FOXC1 – Forkhead box protein C1 in Homo sapiens

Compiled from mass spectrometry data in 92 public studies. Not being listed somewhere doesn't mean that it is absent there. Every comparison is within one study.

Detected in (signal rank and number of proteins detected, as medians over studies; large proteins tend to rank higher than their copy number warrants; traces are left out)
* Flp-In T-REx 293 cells | #1800 of 8300 (1 study)
* HEK293T cells (Homo sapiens with Severe acute respiratory syndrome coronavirus 2) | #1600 of 5200 (1 study)
* Flp-In 293 cells | #2400 of 7700 (1 study)
* T-REx-293 cells | #2400 of 7100 (2 studies, 2100 to 2700)
* articular chondrocytes | #2600 of 7200 (1 study)
* HEK293T cells | #2800 of 6200 (23 studies, middle half 2300 to 3400)
* HEK293 Flp-In cells | #3400 of 8400 (1 study)
* HEK293 cells | #3600 of 7100 (22 studies, middle half 3100 to 4400)
* Huh7 xenograft tumor (Homo sapiens with Mus musculus) | #2900 of 4400 (1 study)
* 293T cells (Homo sapiens with Severe acute respiratory syndrome coronavirus 2) | #4100 of 7600 (1 study)
* 293T cells | #4200 of 7600 (1 study)
* SH-SY5Y cells | #4400 of 8000 (2 studies, 3400 to 5300)
* A549-ACE2 cells | #3500 of 5100 (1 study)
* breast | #3800 of 5900 (1 study)
* A549-ACE2 cells (Homo sapiens with Severe acute respiratory syndrome coronavirus 2) | #3600 of 5200 (1 study)
* HPAC cells | #3900 of 6100 (1 study)
* MDA-MB-468 cells | #4800 of 8800 (2 studies, 4200 to 5300)
* thoracic aorta | #4200 of 6800 (1 study)
* HFFF-TERT fibroblasts | #4400 of 7000 (1 study)
* proximal tubular epithelial cells | #4300 of 6400 (1 study)
* A375 cells | #4600 of 7400 (2 studies, 3800 to 5500)
* HCT116 cells | #5000 of 8300 (4 studies, 4100 to 7500)
* iPSC-derived cardiomyocytes | #5900 of 11000 (1 study)
* Huh7 cells (Homo sapiens with Severe acute respiratory syndrome coronavirus 2) | #5000 of 7600 (1 study)
* Huh7 cells | #5000 of 7600 (1 study)
* aortic endothelial cells | #5800 of 8600 (1 study)
* 1321N1 cells | #7000 of 11000 (1 study)
* SK-MEL-28 cells | #7200 of 11000 (1 study)

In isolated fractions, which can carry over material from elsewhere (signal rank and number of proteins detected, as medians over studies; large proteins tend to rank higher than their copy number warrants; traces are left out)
* HEK293F cells, nucleus | #1200 of 5100 (1 study)

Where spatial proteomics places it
* nucleus | NCI-H1975 cells, NCI-H2009 cells, NCI-H727 cells, HEK293 cells
* nucleosol | MCF7 cells, NCI-H322 cells

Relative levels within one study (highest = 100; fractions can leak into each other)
* HCC1187 cells 100, HCC1569 cells 25, BT-549 cells 23, HCC70 cells 19, down to SK-BR-3 cells 7
* HCC1599 cells 100, BT-549 cells 41, MDA-MB-468 cells 37, HCC2157 cells 32, down to HCC1937 cells 12

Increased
* human HEK293T cells; chronic heat stress 39 °C for 1 day vs 37 °C, wild type: 2.6-fold (n=3)
* human HEK293T cells; chronic heat stress 39 °C for 4 days vs 37 °C, wild type: 2.7-fold (n=3)
* human HEK293T cells; chronic heat stress 39 °C for 1 day vs 37 °C, Hsp90α knockout: 1.8-fold (n=3)
* human HEK293T cells; chronic heat stress 39 °C for 4 days vs 37 °C, Hsp90α knockout: 2.3-fold (n=3); this study has 2 more such comparisons
* human HEK293T cells; MG132 vs DMSO in complete medium: 1.6-fold (n=4)
* human HFFF-TERT fibroblasts; MG132 (from 2 h after infection) vs no MG132, in vaccinia virus infection at 12 h: 1.8-fold (n=3)
* human JMSU1 bladder cancer cells; erdafitinib-resistant vs parental: quantified only in resistant (n=3)
* human K029A melanoma cells; chronic BRAF-inhibitor resistant vs parental, both DMSO-treated: 5.4-fold (n=3)
* human SH-SY5Y neuroblastoma cells; differentiated vs undifferentiated, wild type: 8.8-fold (n=3)

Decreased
* human A375 melanoma cells; vemurafenib (24 h) vs untreated: 1.5-fold (n=3)
* human A549 lung adenocarcinoma cells; bleomycin (60 ug/mL, 72 h) vs DMSO control: 2.3-fold (n=5)
* human HCT116 colorectal cancer cells; BRG1 knockout after 8 months vs early time point: 2-fold (n=2)
* human HCT116 cells with auxin-inducible degron-tagged UPF1; auxin-induced UPF1 depletion (15 h) vs DMSO: 1.7-fold (n=5)
* human HCT116 cells with auxin-inducible degron-tagged UPF1; auxin-induced UPF1 depletion (18 h) vs DMSO: 1.9-fold (n=5)
* human HCT116 cells with auxin-inducible degron-tagged UPF1; auxin-induced UPF1 depletion (24 h) vs DMSO: 2.1-fold (n=4)
* human HEK293 wild-type cells; hypoxia (1% O2, 1 week) vs normoxia (21% O2): 2.1-fold (n=3)
* human HEK293T cells; MLN4924 vs DMSO in cysteine-free medium: 2-fold (n=4)
* human HEK293T cells; MARCHF6 knockout vs non-targeting control: 1.5-fold (n=3)
* human Huh7 cells; 10 µM DUBTAC A1 (48 h) vs DMSO: 3.4-fold (n=3)
* human K029A melanoma cells; pitavastatin (24 h) vs DMSO, in BRAF-inhibitor resistant cells: 1.4-fold (n=3)
* human NCI-H1944 lung adenocarcinoma cells; IFN-γ (48 h) vs no IFN-γ, both with negative control siRNA: 1.5-fold (n=3)
* human NCI-H1944 lung adenocarcinoma cells; IFN-γ (48 h) vs no IFN-γ, both with PTP4A1 siRNA: 1.5-fold (n=3)
* human PANC-1 pancreatic cancer cells; PRLX-93936 (500 nM, 10 h) vs DMSO: 2.5-fold (n=3)
* human SH-SY5Y neuroblastoma cells; differentiation for 10 days vs undifferentiated, wild type: 2.2-fold (n=3)
* human SW1222 colorectal cancer cells; hypoxia vs normoxia, both at pH 7.4: 4.4-fold (n=3)
* fresh frozen synovial sarcoma tumours from patients; metastatic vs primary tumour: 2.4-fold (n=3)
* human U251 glioblastoma cells under continuous temozolomide treatment; temozolomide for 10 days vs untreated: 2.3-fold (n=5)

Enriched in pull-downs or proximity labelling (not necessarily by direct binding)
* streptavidin pull-downs of biotinylated proteins from fixed human cultured cells; XIST RNA FISH+ labeling vs control: quantified only in XIST FISH+ (n=3)
* streptavidin pull-downs from human HEK293 cells; BirA*Flag-tLT330 pull-down vs BirA*Flag alone: 3.4-fold (n=3)
* anti-GFP pull-downs from human HEK293 cells; GFP-NRBP1 pull-down vs wild-type cells (no GFP), untreated: 3.5-fold (n=5, technical repeats)
* anti-GFP pull-downs from human HEK293 cells; GFP-NRBP1 pull-down vs wild-type cells (no GFP), both treated with 0.5 M sorbitol for 30 min: 2.6-fold (n=5, technical repeats)
* streptavidin pull-downs of biotinylated proteins from live human HEK293T cells expressing APEX2 constructs; APEX2-lamin A fusion vs free APEX2: 2-fold (n=4)

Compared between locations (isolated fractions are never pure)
* Homo sapiens cultured cells; nucleus vs cytoplasm in mock-infected cells: 2.9-fold higher (n=4)
* Homo sapiens HEK293F cells; nuclear fraction vs cytoplasmic fraction: 7.9-fold higher (n=4)
* Homo sapiens; hiPS cells vs HEK293 cells, both carrying inducible KRAB-dCas9: 12-fold lower (n=3)

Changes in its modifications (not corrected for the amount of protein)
* S235 and/or S241 phosphorylation (Q12948): human OVCAR5 ovarian cancer cells; cisplatin for 24 h vs untreated, V5 control cells: 2.5-fold higher (n=4)
* S235 and/or S241 phosphorylation (Q12948): human OVCAR5 ovarian cancer cells; cisplatin for 24 h vs untreated, V5-CT45 cells: 3.9-fold higher (n=4)
* S320 phosphorylation (Q12948): human A549-ACE2 cells; SARS-CoV-2 infection (24 h) vs mock: 2.3-fold lower (n=3)
* S320 phosphorylation (Q12948): human cardiac myocytes (HCM) in culture; 10% serum (10 min) vs untreated: 1.6-fold lower (n=4)
* S521 phosphorylation (Q12948): human HaCaT cells; 10% serum (10 min) vs untreated: 2.7-fold lower (n=4)
* S521 phosphorylation (Q12948): human ML-1 cells; 10% serum (10 min) vs untreated: 3.1-fold lower (n=4)